# Sacred lotus (Nelumbo nucifera) seed embryo axis: proteins after 12 h of artificial aging at 80 °C compared with untreated axes

Lotus seeds can stay viable for centuries, and artificial aging at high temperature is used to study how seeds deteriorate and how they resist it. Embryo axes from seeds heated at 80 °C for 12 h were compared with axes from unheated seeds. Proteins came from the soluble fraction of ground tissue and were quantified with isobaric tags.

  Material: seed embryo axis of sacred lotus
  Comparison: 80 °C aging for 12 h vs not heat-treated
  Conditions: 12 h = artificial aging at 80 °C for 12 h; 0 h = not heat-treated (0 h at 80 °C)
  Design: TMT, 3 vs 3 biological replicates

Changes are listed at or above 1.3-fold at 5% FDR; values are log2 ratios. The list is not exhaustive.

Of 3098 proteins compared, 67 were higher and 207 lower in “12 h” than in “0 h”.

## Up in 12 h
id,description,log2_ratio,same_direction_in
NNU_07281-RA,seed trypsin/chymotrypsin inhibitor IVB-like isoform X2,+1.0,3/3
NNU_06300-RA,ER membrane protein complex subunit 2-A,+0.7,3/3
NNU_15604-RA,NADH dehydrogenase [ubiquinone] 1 alpha subcomplex subunit 6,+0.7,3/3
NNU_07912-RA,probable methyltransferase PMT26 isoform X1,+0.7,3/3
NNU_01805-RA,carbon catabolite repressor protein 4 homolog 2-like,+0.7,3/3
NNU_18946-RA,glycerophosphodiester phosphodiesterase GDPDL7-like,+0.6,3/3
NNU_00340-RA,tubulin-folding cofactor A,+0.6,3/3
NNU_15196-RA,histone H2B,+0.6,3/3
NNU_15615-RA,U5 small nuclear ribonucleoprotein 40 kDa protein,+0.6,3/3
NNU_02924-RA,11 kDa late embryogenesis abundant protein,+0.6,3/3
NNU_05499-RA,peroxidase 12-like,+0.6,3/3
NNU_26343-RA,ABA-inducible protein PHV A1-like,+0.6,3/3
Nelumbo_nucifera_newGene_1364,auxin-responsive protein SAUR21-like,+0.6,3/3
NNU_06603-RA,GBF-interacting protein 1-like isoform X2,+0.5,3/3
NNU_02059-RA,non-specific lipid transfer protein GPI-anchored 1-like,+0.5,3/3
NNU_06410-RA,peroxidase 12-like,+0.5,3/3
NNU_04116-RA,prefoldin subunit 6,+0.5,3/3
NNU_12227-RA,non-specific lipid-transfer protein 1-like,+0.5,3/3
NNU_24409-RA,non-specific lipid-transfer protein 1-like,+0.5,3/3
NNU_11656-RA,putative per-hexamer repeat protein 5 isoform X1,+0.5,3/3
NNU_08555-RA,fasciclin-like arabinogalactan protein 1,+0.5,3/3
NNU_19771-RA,protein SABRE-like isoform X1,+0.5,3/3
NNU_08668-RA,signal peptide peptidase-like 4,+0.5,3/3
NNU_16358-RA,"pentatricopeptide repeat-containing protein At1g61870, mitochondrial",+0.5,3/3
NNU_13024-RA,macrophage migration inhibitory factor homolog isoform X1,+0.5,3/3
NNU_03313-RA,early nodulin-like protein 1,+0.5,3/3
NNU_13088-RA,late embryogenesis abundant protein EMB564-like,+0.5,3/3
NNU_01355-RA,"2-C-methyl-D-erythritol 2,4-cyclodiphosphate synthase, chloroplastic",+0.5,3/3
NNU_11683-RA,peroxidase A2-like,+0.5,3/3
NNU_02289-RA,oleosin 21.2 kDa-like,+0.5,3/3
NNU_10578-RA,protein transport protein SFT2-like,+0.5,3/3
NNU_18869-RA,"glucan endo-1,3-beta-glucosidase 9",+0.5,3/3
NNU_18024-RA,PTI1-like tyrosine-protein kinase 3 isoform X2,+0.4,3/3
NNU_03275-RA,defensin-like protein,+0.4,3/3
NNU_11535-RA,probable receptor-like protein kinase At5g24010,+0.4,3/3
NNU_01342-RA,"sphingoid long-chain bases kinase 2, mitochondrial isoform X1",+0.4,3/3
NNU_21019-RA,remorin-like,+0.4,3/3
NNU_20678-RA,"glucan endo-1,3-beta-glucosidase 2",+0.4,3/3
NNU_20058-RA,peroxidase 12-like,+0.4,3/3
NNU_19350-RA,"3-hydroxyisobutyryl-CoA hydrolase-like protein 2, mitochondrial",+0.4,3/3
NNU_22993-RA,alpha-glucosidase,+0.4,3/3
NNU_21667-RA,phospholipase D alpha 1-like,+0.4,3/3
NNU_06998-RA,poly(U)-specific endoribonuclease-B,+0.4,3/3
NNU_23633-RA,"glucan endo-1,3-beta-glucosidase 8-like",+0.4,3/3
NNU_06773-RA,uncharacterized GPI-anchored protein At3g06035,+0.4,3/3
NNU_14541-RA,monocopper oxidase-like protein SKU5,+0.4,3/3
NNU_09492-RA,WD repeat-containing protein 55,+0.4,3/3
NNU_15243-RA,translocon-associated protein subunit alpha-like,+0.4,3/3
NNU_02996-RA,"glucan endo-1,3-beta-glucosidase 4-like",+0.4,3/3
NNU_00510-RA,alpha-xylosidase 1-like,+0.4,3/3
NNU_06529-RA,heme-binding protein 2-like,+0.4,3/3
NNU_09587-RA,ferredoxin-like,+0.4,3/3
NNU_24887-RA,enolase-like,+0.4,3/3
NNU_14384-RA,"probable enoyl-CoA hydratase 2, mitochondrial",+0.4,3/3
NNU_07171-RA,HIPL1 protein-like isoform X1,+0.4,3/3
NNU_05299-RA,peroxidase 72-like,+0.4,3/3
NNU_24911-RA,cleavage and polyadenylation specificity factor subunit 1,+0.4,3/3
NNU_15965-RA,fasciclin-like arabinogalactan protein 7,+0.4,3/3
NNU_21459-RA,ras-related protein Rab7-like,+0.4,3/3
NNU_06439-RA,cysteine protease RD19A-like,+0.4,3/3
NNU_20249-RA,PLAT domain-containing protein 3,+0.4,3/3
NNU_14241-RA,alcohol dehydrogenase 1,+0.4,3/3
NNU_25625-RA,midasin-like,+0.4,3/3
NNU_20724-RA,glutamine synthetase cytosolic isozyme 1,+0.4,3/3
NNU_04573-RA,lamin-like protein,+0.4,3/3
NNU_10236-RA,11S globulin subunit beta-like,+0.4,3/3
NNU_15186-RA,"diaminopimelate epimerase, chloroplastic",+0.4,3/3

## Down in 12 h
id,protein,log2_ratio,same_direction_in
NNU_18639-RA,AT-rich interactive domain-containing protein 1A-like,-1.2,3/3
NNU_15744-RA,apoptosis inhibitor 5-like protein API5 isoform X1,-1.2,3/3
NNU_02159-RA,"glucose-6-phosphate 1-dehydrogenase, cytoplasmic isoform-like",-1.2,3/3
NNU_17577-RA,60S ribosomal protein L44,-1.1,3/3
NNU_09644-RA,catalase isozyme 1-like isoform X1,-1.1,3/3
NNU_08226-RA,60S ribosomal protein L24-like,-1.1,3/3
NNU_01188-RA,protochlorophyllide reductase-like,-1.1,3/3
NNU_22703-RA,60S ribosomal protein L14-2-like,-1.0,3/3
NNU_07263-RA,60S ribosomal protein L34-like,-1.0,3/3
NNU_08777-RA,60S ribosomal protein L24,-1.0,3/3
NNU_16329-RA,60S ribosomal protein L36-3-like,-1.0,3/3
NNU_22871-RA,60S ribosomal protein L5-like,-1.0,3/3
NNU_13682-RA,FRIGIDA-like protein 3 isoform X1,-0.9,3/3
NNU_02272-RA,60S ribosomal protein L27a-3,-0.9,3/3
NNU_19336-RA,probable LRR receptor-like serine/threonine-protein kinase At2g24230,-0.9,3/3
NNU_10337-RA,60S ribosomal protein L14-1,-0.9,3/3
NNU_01798-RA,60S ribosomal protein L21-2,-0.9,3/3
NNU_26196-RA,60S ribosomal protein L37-1,-0.9,3/3
NNU_24835-RA,60S ribosomal protein L27a-3-like,-0.9,3/3
NNU_09064-RA,60S ribosomal protein L5-like,-0.9,3/3
NNU_22427-RA,60S ribosomal protein L30-like,-0.9,3/3
NNU_06198-RA,40S ribosomal protein S16-like,-0.9,3/3
NNU_18707-RA,40S ribosomal protein S7-like,-0.8,3/3
Nelumbo_nucifera_newGene_10596,60S ribosomal protein L27a-3-like,-0.8,3/3
NNU_05631-RA,60S ribosomal protein L32-1-like,-0.8,3/3
NNU_09817-RA,60S ribosomal protein L18a-2,-0.8,3/3
NNU_06681-RA,40S ribosomal protein S13,-0.8,3/3
NNU_06755-RA,40S ribosomal protein S16-like,-0.8,3/3
NNU_09871-RA,"30S ribosomal protein S9, chloroplastic-like",-0.8,3/3
NNU_00460-RA,40S ribosomal protein S7-like,-0.8,3/3
NNU_07852-RA,40S ribosomal protein S9-2,-0.8,3/3
NNU_21208-RA,60S ribosomal protein L7-2-like,-0.8,3/3
NNU_10681-RA,60S ribosomal protein L35a-1,-0.8,3/3
NNU_13991-RA,60S ribosomal protein L19-3,-0.8,3/3
NNU_07630-RA,40S ribosomal protein S15-like,-0.8,3/3
NNU_20193-RA,60S ribosomal protein L30,-0.8,3/3
NNU_05710-RA,60S ribosomal protein L7-2,-0.8,3/3
NNU_21258-RA,glycine-rich RNA-binding protein RZ1A,-0.8,3/3
NNU_15091-RA,eukaryotic translation initiation factor 3 subunit A,-0.8,3/3
NNU_20468-RA,40S ribosomal protein S8,-0.7,3/3
NNU_19400-RA,40S ribosomal protein S14-like,-0.7,3/3
NNU_26389-RA,nuclear pore complex protein NUP205,-0.7,3/3
NNU_25637-RA,60S ribosomal protein L6,-0.7,3/3
NNU_02882-RA,60S ribosomal protein L6-like,-0.7,3/3
NNU_07719-RA,40S ribosomal protein S7,-0.7,3/3
NNU_18637-RA,60S ribosomal protein L35a-3-like,-0.7,3/3
NNU_05755-RA,60S ribosomal protein L18-3,-0.7,3/3
NNU_06246-RA,40S ribosomal protein S24-1,-0.7,3/3
NNU_18339-RA,60S ribosomal protein L15-like,-0.7,3/3
NNU_22234-RA,60S ribosomal protein L7a-1,-0.7,3/3
NNU_15240-RA,60S ribosomal protein L4,-0.7,3/3
NNU_03963-RA,thaumatin-like protein,-0.7,3/3
NNU_07482-RA,60S ribosomal protein L7a-1,-0.7,3/3
NNU_11852-RA,40S ribosomal protein S3-3-like,-0.7,3/3
NNU_11095-RA,60S ribosomal protein L3-like,-0.7,3/3
NNU_11259-RA,apoptosis inhibitor 5-like protein API5 isoform X2,-0.7,3/3
NNU_22419-RA,60S ribosomal protein L30-like,-0.7,3/3
NNU_09662-RA,40S ribosomal protein S11-like,-0.7,3/3
NNU_05615-RA,60S ribosomal protein L23A,-0.7,3/3
NNU_03210-RA,60S ribosomal protein L13a-4,-0.7,3/3
NNU_17931-RA,putative RNA-binding protein Luc7-like 2 isoform X2,-0.7,3/3
NNU_07303-RA,KH domain-containing protein At4g18375-like isoform X1,-0.7,3/3
NNU_16553-RA,DDB1- and CUL4-associated factor homolog 1,-0.7,3/3
NNU_16826-RA,60S ribosomal protein L28-2,-0.7,3/3
NNU_08326-RA,60S ribosomal protein L31,-0.7,3/3
NNU_09558-RA,serine/arginine-rich splicing factor SR45,-0.7,3/3
NNU_18540-RA,arginyl-tRNA--protein transferase 2 isoform X3,-0.7,3/3
NNU_13150-RA,60S ribosomal protein L12,-0.7,3/3
NNU_08732-RA,DEAD-box ATP-dependent RNA helicase 8-like isoform X1,-0.7,3/3
NNU_23592-RA,40S ribosomal protein S5-like,-0.7,3/3
NNU_03148-RA,40S ribosomal protein S2-3-like,-0.7,3/3
NNU_15064-RA,40S ribosomal protein S6-like,-0.7,3/3
NNU_03761-RA,60S ribosomal protein L19-1,-0.7,3/3
NNU_14010-RA,60S ribosomal protein L18-3,-0.7,3/3
NNU_16664-RA,60S ribosomal protein L10,-0.7,3/3
NNU_09250-RA,60S ribosomal protein L10-like,-0.7,3/3
NNU_18693-RA,aldo-keto reductase family 4 member C9-like,-0.7,3/3
NNU_17728-RA,60S ribosomal protein L9-like,-0.7,3/3
NNU_05085-RA,eukaryotic translation initiation factor 3 subunit K,-0.7,3/3
NNU_02948-RA,gamma-tubulin complex component 3,-0.6,3/3
NNU_03240-RA,protein argonaute 1-like isoform X1,-0.6,3/3
NNU_02760-RA,40S ribosomal protein S2-3-like,-0.6,3/3
NNU_04883-RA,60S ribosomal protein L27-3-like,-0.6,3/3
NNU_04302-RA,60S ribosomal protein L28-2-like,-0.6,3/3
NNU_07438-RA,eukaryotic translation initiation factor 3 subunit M-like,-0.6,3/3
NNU_11094-RA,cold and drought-regulated protein CORA-like,-0.6,3/3
NNU_15589-RA,60S ribosomal protein L17-2-like,-0.6,3/3
NNU_21491-RA,FRIGIDA-like protein 4a,-0.6,3/3
NNU_07338-RA,26S proteasome non-ATPase regulatory subunit 11 homolog isoform X2,-0.6,3/3
NNU_04514-RA,40S ribosomal protein S19-3,-0.6,3/3
NNU_02339-RA,60S ribosomal protein L35,-0.6,3/3
NNU_25573-RA,GTPase LSG1-1-like,-0.6,3/3
NNU_08854-RA,histone deacetylase complex subunit SAP18,-0.6,3/3
NNU_08272-RA,pectin acetylesterase 10,-0.6,3/3
NNU_00268-RA,60S ribosomal protein L9,-0.6,3/3
NNU_18252-RA,BAG family molecular chaperone regulator 7-like,-0.6,3/3
NNU_00383-RA,dynamin-related protein 1E-like,-0.6,3/3
NNU_12442-RA,60S ribosomal protein L4-like,-0.6,3/3
NNU_11650-RA,zinc finger CCCH domain-containing protein 14-like,-0.6,3/3
NNU_02977-RA,60S ribosomal protein L21-2-like,-0.6,3/3
NNU_24470-RA,ranBP2-type zinc finger protein At1g67325-like,-0.6,3/3
NNU_06975-RA,heterogeneous nuclear ribonucleoprotein R-like isoform X1,-0.6,3/3
NNU_06761-RA,60S ribosomal protein L26-1-like,-0.6,3/3
NNU_02062-RA,"50S ribosomal protein L27, chloroplastic",-0.6,3/3
NNU_04042-RA,60S ribosomal protein L11-like,-0.6,3/3
NNU_20909-RA,DEAD-box ATP-dependent RNA helicase 20,-0.6,3/3
NNU_26152-RA,eukaryotic translation initiation factor 3 subunit L-like,-0.6,3/3
NNU_11492-RA,eukaryotic translation initiation factor 3 subunit C-like,-0.6,3/3
NNU_16173-RA,40S ribosomal protein S26-1-like,-0.6,3/3
NNU_21879-RA,60S ribosomal protein L35-like,-0.6,3/3
NNU_07385-RA,40S ribosomal protein S19-3,-0.6,3/3
NNU_23266-RA,probable cysteine protease RD19D,-0.6,3/3
NNU_00709-RA,eukaryotic translation initiation factor 3 subunit H isoform X2,-0.6,3/3
NNU_08441-RA,ribosomal protein S11 (chloroplast),-0.5,3/3
NNU_16755-RA,ribonuclease P protein subunit p25-like protein isoform X1,-0.5,3/3
NNU_00338-RA,nucleolin-like,-0.5,3/3
NNU_19201-RA,cell division cycle and apoptosis regulator protein 1,-0.5,3/3
NNU_10842-RA,importin beta-like SAD2,-0.5,3/3
NNU_05653-RA,cullin-1-like,-0.5,3/3
NNU_10990-RA,60S ribosomal protein L13-2-like,-0.5,3/3
NNU_19477-RA,pentatricopeptide repeat-containing protein At2g15690-like,-0.5,3/3
NNU_12404-RA,serine/arginine-rich splicing factor RS2Z32-like isoform X1,-0.5,3/3
NNU_14907-RA,40S ribosomal protein S14-like,-0.5,3/3
NNU_09780-RA,40S ribosomal protein S17-like,-0.5,3/3
NNU_17950-RA,eukaryotic translation initiation factor 3 subunit H-like,-0.5,3/3
NNU_06366-RA,eukaryotic translation initiation factor 3 subunit F-like,-0.5,3/3
NNU_04642-RA,KH domain-containing protein At4g18375-like isoform X3,-0.5,3/3
NNU_21031-RA,DEAD-box ATP-dependent RNA helicase 8,-0.5,3/3
NNU_08454-RA,40S ribosomal protein S4-3-like,-0.5,3/3
NNU_07658-RA,serine/threonine-protein phosphatase 2A 65 kDa regulatory subunit A beta isoform,-0.5,3/3
NNU_15214-RA,THO complex subunit 4A,-0.5,3/3
NNU_24003-RA,heterogeneous nuclear ribonucleoprotein F isoform X1,-0.5,3/3
NNU_08430-RA,probable NADH dehydrogenase [ubiquinone] 1 alpha subcomplex subunit 12,-0.5,3/3
NNU_23888-RA,probable 26S proteasome non-ATPase regulatory subunit 3,-0.5,3/3
NNU_11151-RA,"30S ribosomal protein S5, chloroplastic",-0.5,3/3
NNU_05199-RA,serine/threonine-protein kinase CTR1-like,-0.5,3/3
NNU_17825-RA,serine/arginine-rich splicing factor RS31-like isoform X2,-0.5,3/3
NNU_14532-RA,BAG family molecular chaperone regulator 7-like,-0.5,3/3
NNU_12322-RA,40S ribosomal protein S15a-1,-0.5,3/3
NNU_12788-RA,pentatricopeptide repeat-containing protein At1g10270-like,-0.5,3/3
NNU_08310-RA,heterogeneous nuclear ribonucleoprotein H3-like,-0.5,3/3
NNU_24361-RA,60S ribosomal protein L13a-4-like,-0.5,3/3
NNU_24964-RA,serine/arginine-rich splicing factor RSZ21A,-0.5,3/3
NNU_09991-RA,60S ribosomal protein L13-1-like,-0.5,3/3
NNU_20556-RA,heterogeneous nuclear ribonucleoprotein 1,-0.5,3/3
NNU_05202-RA,BEACH domain-containing protein B isoform X1,-0.5,3/3
NNU_10204-RA,"50S ribosomal protein L13, chloroplastic-like",-0.5,3/3
NNU_23413-RA,"ATP sulfurylase 1, chloroplastic",-0.5,3/3
NNU_03768-RA,"50S ribosomal protein L4, chloroplastic-like",-0.5,3/3
NNU_07092-RA,peroxidase 31-like,-0.5,3/3
NNU_17268-RA,"50S ribosomal protein L3, chloroplastic",-0.5,3/3
NNU_14946-RA,26S proteasome regulatory subunit 4 homolog A,-0.5,3/3
NNU_01695-RA,eukaryotic translation initiation factor 3 subunit E,-0.4,3/3
NNU_10932-RA,40S ribosomal protein S28-like,-0.4,3/3
NNU_22082-RA,"glucose-6-phosphate 1-dehydrogenase, cytoplasmic isoform",-0.4,3/3
NNU_11545-RA,40S ribosomal protein S12-like,-0.4,3/3
NNU_13040-RA,transcription initiation factor TFIID subunit 15b isoform X2,-0.4,3/3
NNU_01734-RA,putative transcription elongation factor SPT5 homolog 1,-0.4,3/3
NNU_18578-RA,26S proteasome non-ATPase regulatory subunit 7 homolog A,-0.4,3/3
NNU_02548-RA,pentatricopeptide repeat-containing protein At3g49240,-0.4,3/3
NNU_01042-RA,WPP domain-interacting tail-anchored protein 1-like isoform X4,-0.4,3/3
NNU_24387-RA,trans-cinnamate 4-monooxygenase,-0.4,3/3
NNU_02554-RA,aspartyl protease family protein 2-like,-0.4,3/3
NNU_14615-RA,RNA polymerase II-associated protein 3,-0.4,3/3
NNU_03053-RA,YTH domain-containing family protein 2-like,-0.4,3/3
NNU_10047-RA,"elongation factor 1-alpha, partial",-0.4,3/3
NNU_14084-RA,extracellular ribonuclease LE-like,-0.4,3/3
NNU_05370-RA,glycine-rich RNA-binding protein GRP1A-like,-0.4,3/3
NNU_11087-RA,KH domain-containing protein At4g18375-like,-0.4,3/3
NNU_05029-RA,60S ribosomal protein L18-2-like,-0.4,3/3
NNU_12085-RA,"pentatricopeptide repeat-containing protein At4g35850, mitochondrial",-0.4,3/3
NNU_10758-RA,"enoyl-CoA delta isomerase 2, peroxisomal-like",-0.4,3/3
NNU_14041-RA,60S ribosomal protein L22-2,-0.4,3/3
NNU_12822-RA,26S protease regulatory subunit 10B homolog A,-0.4,3/3
NNU_02269-RA,"glycine-rich RNA-binding protein 3, mitochondrial",-0.4,3/3
NNU_26262-RA,"N-alpha-acetyltransferase 16, NatA auxiliary subunit",-0.4,3/3
NNU_16400-RA,DDRGK domain-containing protein 1,-0.4,3/3
NNU_20960-RA,glycylpeptide N-tetradecanoyltransferase 1-like,-0.4,3/3
NNU_02436-RA,,-0.4,3/3
Nelumbo_nucifera_newGene_4202,"BAG family molecular chaperone regulator 8, chloroplastic",-0.4,3/3
NNU_09774-RA,dnaJ protein homolog,-0.4,3/3
NNU_19629-RA,trafficking protein particle complex II-specific subunit 130 homolog isoform X2,-0.4,3/3
NNU_10205-RA,"citrate synthase, glyoxysomal",-0.4,3/3
NNU_08429-RA,"phenylalanine--tRNA ligase alpha subunit, cytoplasmic",-0.4,3/3
NNU_24351-RA,guanylate-binding protein 1-like,-0.4,3/3
NNU_13581-RA,protein CYPRO4,-0.4,3/3
NNU_16199-RA,protein MOR1,-0.4,3/3
NNU_00824-RA,DNA replication licensing factor MCM6,-0.4,3/3
NNU_01897-RA,40S ribosomal protein S27-2,-0.4,3/3
NNU_03673-RA,aldo-keto reductase family 4 member C9-like,-0.4,3/3
NNU_08797-RA,peroxisomal membrane protein 11C-like,-0.4,3/3
NNU_10468-RA,serine/threonine protein phosphatase 2A regulatory subunit B''beta-like,-0.4,3/3
NNU_25592-RA,mitochondrial acidic protein MAM33-like,-0.4,3/3
NNU_05597-RA,elongation factor 1-gamma-like,-0.4,3/3
Nelumbo_nucifera_newGene_5290,,-0.4,3/3
NNU_10829-RA,COP9 signalosome complex subunit 2,-0.4,3/3
NNU_12045-RA,eukaryotic translation initiation factor-like,-0.4,3/3
NNU_18458-RA,probable 26S proteasome non-ATPase regulatory subunit 3,-0.4,3/3
NNU_15986-RA,40S ribosomal protein S8-like,-0.4,3/3
NNU_16897-RA,2-oxoglutarate-Fe(II) type oxidoreductase-like isoform X2,-0.4,3/3
NNU_18203-RA,40S ribosomal protein S20-2,-0.4,3/3
NNU_15548-RA,elongation factor 1-alpha-like,-0.4,3/3
NNU_21848-RA,elongation factor 1-beta 2-like,-0.4,3/3
NNU_12436-RA,zinc finger CCCH domain-containing protein 11,-0.4,3/3
NNU_06981-RA,coiled-coil domain-containing protein 97,-0.4,3/3
NNU_09515-RA,DExH-box ATP-dependent RNA helicase DExH12-like,-0.4,3/3
NNU_18419-RA,E3 ubiquitin-protein ligase UPL3-like,-0.4,3/3

The decreases are dominated by cytosolic 60S and 40S ribosomal proteins, most about 1.8–2.2-fold lower, together with catalase and cytoplasmic glucose-6-phosphate dehydrogenase. Increases are modest, mostly up to 1.6-fold. They include desiccation-related late embryogenesis abundant proteins, several class III peroxidases, non-specific lipid-transfer proteins and a seed trypsin/chymotrypsin inhibitor. Only the soluble fraction was analysed, so part of any decrease could come from heat-induced aggregation rather than loss of protein.